**homer2 (Homer scaffold protein 2), Danio rerio [ENSDARP00000110330]**

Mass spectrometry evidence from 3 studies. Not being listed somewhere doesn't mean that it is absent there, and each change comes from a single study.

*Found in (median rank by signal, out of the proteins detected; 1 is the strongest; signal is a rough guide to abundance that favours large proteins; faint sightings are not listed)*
- larval trunk: rank 1200 of 5700 (1 study)
- ventricle: rank 1700 of 5000 (1 study)
- atrium: rank 2600 of 5300 (1 study)
- sperm: rank 2500 of 4700 (1 study)